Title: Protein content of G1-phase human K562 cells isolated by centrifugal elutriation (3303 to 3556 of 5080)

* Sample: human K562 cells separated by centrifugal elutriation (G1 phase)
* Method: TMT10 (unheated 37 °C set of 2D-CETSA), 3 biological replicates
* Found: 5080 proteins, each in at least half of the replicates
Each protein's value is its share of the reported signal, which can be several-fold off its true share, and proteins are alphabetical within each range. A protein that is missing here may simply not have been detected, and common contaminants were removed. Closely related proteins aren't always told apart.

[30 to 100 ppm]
gene_name,protein_name
ABCA13,ATP-binding cassette sub-family A member 13
ACBD6,Acyl-CoA-binding domain-containing protein 6
ACSF3,"Malonate--CoA ligase ACSF3, mitochondrial"
ACSS2,"Acetyl-coenzyme A synthetase, cytoplasmic"
AKAP12,A-kinase anchor protein 12
ANXA3,Annexin A3
AP2S1,AP-2 complex subunit sigma
ARFGAP3,ADP-ribosylation factor GTPase-activating protein 3
ARID4B,AT-rich interactive domain-containing protein 4B
ARL2BP,ADP-ribosylation factor-like protein 2-binding protein
ASAP2,"Arf-GAP with SH3 domain, ANK repeat and PH domain-containing protein 2"
ATAD3A,ATPase family AAA domain-containing protein 3A
ATF7,Cyclic AMP-dependent transcription factor ATF-7
ATG16L1,Autophagy-related protein 16-1
ATP5PB,"ATP synthase peripheral stalk subunit b, mitochondrial"
ATPAF2,ATP synthase mitochondrial F1 complex assembly factor 2
ATXN3,Ataxin-3
BCLAF1,Bcl-2-associated transcription factor 1
BLOC1S5,Biogenesis of lysosome-related organelles complex 1 subunit 5
BLTP3A,Bridge-like lipid transfer protein family member 3A
BOLA2,BolA-like protein 2
BORCS5,BLOC-1-related complex subunit 5
BTAF1,TATA-binding protein-associated factor 172
C17orf75,Protein Njmu-R1
CAMK2G,Calcium/calmodulin-dependent protein kinase type II subunit gamma
CAMKK2,Calcium/calmodulin-dependent protein kinase kinase 2
CARD11,Caspase recruitment domain-containing protein 11
CASC3,Protein CASC3
CCDC137,Coiled-coil domain-containing protein 137
CCS,Copper chaperone for superoxide dismutase
CD151,CD151 antigen
CDC26,Anaphase-promoting complex subunit CDC26
CHD1,Chromodomain-helicase-DNA-binding protein 1
CHMP3,Charged multivesicular body protein 3
CHMP5,Charged multivesicular body protein 5
CHP1,Calcineurin B homologous protein 1
CHTF18,Chromosome transmission fidelity protein 18 homolog
CKAP2,Cytoskeleton-associated protein 2
CKMT1A,"Creatine kinase U-type, mitochondrial"
CLPTM1,Putative lipid scramblase CLPTM1
CNOT4,CCR4-NOT transcription complex subunit 4
COG6,Conserved oligomeric Golgi complex subunit 6
COG8,Conserved oligomeric Golgi complex subunit 8
COMMD3,COMM domain-containing protein 3
COX7C,"Cytochrome c oxidase subunit 7C, mitochondrial"
CRELD2,Protein disulfide isomerase CRELD2
CRTAP,Cartilage-associated protein
CT45A10,Cancer/testis antigen family 45 member A10
CTNNBIP1,Beta-catenin-interacting protein 1
CTU2,Cytoplasmic tRNA 2-thiolation protein 2
CYB5B,Cytochrome b5 type B
DAXX,Death domain-associated protein 6
DCTN4,Dynactin subunit 4
DDX50,ATP-dependent RNA helicase DDX50
DDX52,Probable ATP-dependent RNA helicase DDX52
DECR2,"Peroxisomal 2,4-dienoyl-CoA reductase [(3E)-enoyl-CoA-producing]"
DENND4A,C-myc promoter-binding protein
DERPC,Decreased expression in renal and prostate cancer protein
DPH2,2-(3-amino-3-carboxypropyl)histidine synthase subunit 2
DSG2,Desmoglein-2
DUSP12,Dual specificity protein phosphatase 12
DZIP1,Cilium assembly protein DZIP1
ECD,Protein ecdysoneless homolog
EIF2AK1,Eukaryotic translation initiation factor 2-alpha kinase 1
EIF4EBP2,Eukaryotic translation initiation factor 4E-binding protein 2
ELF2,ETS-related transcription factor Elf-2
ELOA,Elongin-A
EMC1,ER membrane protein complex subunit 1
EZH2,Histone-lysine N-methyltransferase EZH2
FAM118B,Protein FAM118B
FAM83A,Protein FAM83A
FAM98A,Protein FAM98A
FBXO5,F-box only protein 5
FEM1A,Protein fem-1 homolog A
FTSJ3,pre-rRNA 2'-O-ribose RNA methyltransferase FTSJ3
GAA,Lysosomal alpha-glucosidase
GALC,Galactocerebrosidase
GALNT2,Polypeptide N-acetylgalactosaminyltransferase 2
GALNT5,Polypeptide N-acetylgalactosaminyltransferase 5
GAMT,Guanidinoacetate N-methyltransferase
GGPS1,Geranylgeranyl pyrophosphate synthase
GM2A,Ganglioside GM2 activator
GMPPB,Mannose-1-phosphate guanylyltransferase catalytic subunit beta
GOLPH3L,Golgi phosphoprotein 3-like
GPSM1,G-protein-signaling modulator 1
GRB10,Growth factor receptor-bound protein 10
GTF3A,Transcription factor IIIA
HARS2,"Histidine--tRNA ligase, mitochondrial"
HAUS1,HAUS augmin-like complex subunit 1
HAUS2,HAUS augmin-like complex subunit 2
HECTD3,E3 ubiquitin-protein ligase HECTD3
HNRNPH2,Heterogeneous nuclear ribonucleoprotein H2
HSD17B12,Very-long-chain 3-oxoacyl-CoA reductase
HSDL1,Inactive hydroxysteroid dehydrogenase-like protein 1
IFI35,Interferon-induced 35 kDa protein
ILRUN,Protein ILRUN
INTS8,Integrator complex subunit 8
IRAK1,Interleukin-1 receptor-associated kinase 1
ITSN2,Intersectin-2
JUND,Transcription factor JunD
KDM6A,Lysine-specific demethylase 6A
KHDC4,KH homology domain-containing protein 4
KLHL22,Kelch-like protein 22
L3HYPDH,Trans-3-hydroxy-L-proline dehydratase
LCMT2,tRNA wybutosine-synthesizing protein 4
LMBRD1,Lysosomal cobalamin transport escort protein LMBD1
LNPK,Endoplasmic reticulum junction formation protein lunapark
LRRC57,Leucine-rich repeat-containing protein 57
LRSAM1,E3 ubiquitin-protein ligase LRSAM1
MAIP1,"m-AAA protease-interacting protein 1, mitochondrial"
MALT1,Mucosa-associated lymphoid tissue lymphoma translocation protein 1
MAPK9,Mitogen-activated protein kinase 9
MAZ,Myc-associated zinc finger protein
MCCC1,"Methylcrotonoyl-CoA carboxylase subunit alpha, mitochondrial"
METTL26,Methyltransferase-like 26
MLLT1,Protein ENL
MMTAG2,Multiple myeloma tumor-associated protein 2
MRM1,"rRNA methyltransferase 1, mitochondrial"
MRPL12,Large ribosomal subunit protein bL12m
MRPL24,Large ribosomal subunit protein uL24m
MRPL46,Large ribosomal subunit protein mL46
MRPS17,Small ribosomal subunit protein uS17m
MRPS35,Small ribosomal subunit protein mS35
MYB,Transcriptional activator Myb
MYD88,Myeloid differentiation primary response protein MyD88
MYL6B,Myosin light chain 6B
MYT1L,Myelin transcription factor 1-like protein
NARF,Nuclear prelamin A recognition factor
NDUFA4,Cytochrome c oxidase subunit NDUFA4
NDUFAF4,NADH dehydrogenase [ubiquinone] 1 alpha subcomplex assembly factor 4
NDUFAF5,"Arginine-hydroxylase NDUFAF5, mitochondrial"
NDUFS2,"NADH dehydrogenase [ubiquinone] iron-sulfur protein 2, mitochondrial"
NHSL3,NHS-like protein 3
NIFK,MKI67 FHA domain-interacting nucleolar phosphoprotein
NIPBL,Nipped-B-like protein
NISCH,Nischarin
NOL7,U3 small nucleolar RNA-associated protein NOL7
NOP2,28S rRNA (cytosine(4447)-C(5))-methyltransferase
NRF1,Nuclear respiratory factor 1
NSUN4,5-cytosine rRNA methyltransferase NSUN4
NT5C3B,7-methylguanosine phosphate-specific 5'-nucleotidase
NT5DC3,5'-nucleotidase domain-containing protein 3
ORC6,Origin recognition complex subunit 6
OSBPL2,Oxysterol-binding protein-related protein 2
PALM,Paralemmin-1
PDCL,Phosducin-like protein
PER3,Period circadian protein homolog 3
PEX14,Peroxisomal membrane protein PEX14
PHKA1,"Phosphorylase b kinase regulatory subunit alpha, skeletal muscle isoform"
PIP4K2A,Phosphatidylinositol 5-phosphate 4-kinase type-2 alpha
PLCD1,"1-phosphatidylinositol 4,5-bisphosphate phosphodiesterase delta-1"
PLCG2,"1-phosphatidylinositol 4,5-bisphosphate phosphodiesterase gamma-2"
PLEKHA2,Pleckstrin homology domain-containing family A member 2
PLEKHF2,Pleckstrin homology domain-containing family F member 2
PLIN2,Perilipin-2
PLRG1,Pleiotropic regulator 1
POGLUT1,Protein O-glucosyltransferase 1
POLE2,DNA polymerase epsilon subunit 2
PPOX,Protoporphyrinogen oxidase
PPP1CB,Serine/threonine-protein phosphatase PP1-beta catalytic subunit
PPP1R21,Protein phosphatase 1 regulatory subunit 21
PPP2CA,Serine/threonine-protein phosphatase 2A catalytic subunit alpha isoform
PROSER1,Proline and serine-rich protein 1
PRPF38B,Pre-mRNA-splicing factor 38B
PTGR1,Prostaglandin reductase 1
PUS3,tRNA pseudouridine(38/39) synthase
RAB4A,Ras-related protein Rab-4A
RAB5A,Ras-related protein Rab-5A
RAB8A,Ras-related protein Rab-8A
RAD54L2,Helicase ARIP4
RALGPS2,Ras-specific guanine nucleotide-releasing factor RalGPS2
RAMAC,RNA guanine-N7 methyltransferase activating subunit
RBM3,RNA-binding protein 3
RCHY1,RING finger and CHY zinc finger domain-containing protein 1
RIOX2,Ribosomal oxygenase 2
RMDN3,Regulator of microtubule dynamics protein 3
RNPS1,RNA-binding protein with serine-rich domain 1
RPP25L,Ribonuclease P protein subunit p25-like protein
RSF1,Remodeling and spacing factor 1
RUFY3,Protein RUFY3
SCCPDH,Saccharopine dehydrogenase-like oxidoreductase
SCPEP1,Retinoid-inducible serine carboxypeptidase
SEPHS2,"Selenide, water dikinase 2"
SEPSECS,O-phosphoseryl-tRNA(Sec) selenium transferase
SH3BGRL2,SH3 domain-binding glutamic acid-rich-like protein 2
SIRT2,NAD-dependent protein deacetylase sirtuin-2
SMG1,Serine/threonine-protein kinase SMG1
SMYD5,Protein-lysine N-trimethyltransferase SMYD5
SNRNP40,U5 small nuclear ribonucleoprotein 40 kDa protein
SOCS2,Suppressor of cytokine signaling 2
SP3,Transcription factor Sp3
SPCS2,Signal peptidase complex subunit 2
SPEN,Msx2-interacting protein
SPG21,Maspardin
SQSTM1,Sequestosome-1
SRCAP,Helicase SRCAP
SRSF7,Serine/arginine-rich splicing factor 7
SSBP4,Single-stranded DNA-binding protein 4
STAR,"Steroidogenic acute regulatory protein, mitochondrial"
STMN3,Stathmin-3
STX3,Syntaxin-3
SYNGR2,Synaptogyrin-2
SYNRG,Synergin gamma
SYPL1,Synaptophysin-like protein 1
TACC1,Transforming acidic coiled-coil-containing protein 1
TAF4,Transcription initiation factor TFIID subunit 4
TAF5,Transcription initiation factor TFIID subunit 5
TBX1,T-box transcription factor TBX1
TFB1M,"Dimethyladenosine transferase 1, mitochondrial"
TMA16,Translation machinery-associated protein 16
TMT1A,Thiol S-methyltransferase TMT1A
TMX3,Protein disulfide-isomerase TMX3
TMX4,Thioredoxin-related transmembrane protein 4
TOLLIP,Toll-interacting protein
TOMM20,Mitochondrial import receptor subunit TOM20 homolog
TOP3B,DNA topoisomerase 3-beta-1
TP53I3,Quinone oxidoreductase PIG3
TPRKB,EKC/KEOPS complex subunit TPRKB
TRAPPC12,Trafficking protein particle complex subunit 12
TRAPPC5,Trafficking protein particle complex subunit 5
TSC22D2,TSC22 domain family protein 2
TSEN2,tRNA-splicing endonuclease subunit Sen2
TSEN34,tRNA-splicing endonuclease subunit Sen34
TTC5,Tetratricopeptide repeat protein 5
TTC9C,Tetratricopeptide repeat protein 9C
TUBAL3,Tubulin alpha chain-like 3
TUBGCP4,Gamma-tubulin complex component 4
UBE2F,NEDD8-conjugating enzyme UBE2F
UBE2Q1,Ubiquitin-conjugating enzyme E2 Q1
UBE2Z,Ubiquitin-conjugating enzyme E2 Z
UHRF1,E3 ubiquitin-protein ligase UHRF1
UQCRH,"Cytochrome b-c1 complex subunit 6, mitochondrial"
URI1,Unconventional prefoldin RPB5 interactor 1
VPS25,Vacuolar protein-sorting-associated protein 25
VPS26B,Vacuolar protein sorting-associated protein 26B
VRK3,Serine/threonine-protein kinase VRK3
VWA8,von Willebrand factor A domain-containing protein 8
WASHC3,WASH complex subunit 3
WDR11,WD repeat-containing protein 11
WDR36,WD repeat-containing protein 36
WDR76,WD repeat-containing protein 76
WIPI2,WD repeat domain phosphoinositide-interacting protein 2
XRN1,5'-3' exoribonuclease 1
YES1,Tyrosine-protein kinase Yes
YPEL5,Protein yippee-like 5
ZBED1,E3 SUMO-protein ligase ZBED1
ZC3H7B,Zinc finger CCCH domain-containing protein 7B
ZKSCAN8,Zinc finger protein with KRAB and SCAN domains 8
ZMPSTE24,CAAX prenyl protease 1 homolog
ZNF131,Zinc finger protein 131
ZNF143,Zinc finger protein 143
ZNF268,Zinc finger protein 268
ZNF592,Zinc finger protein 592
ZWILCH,Protein zwilch homolog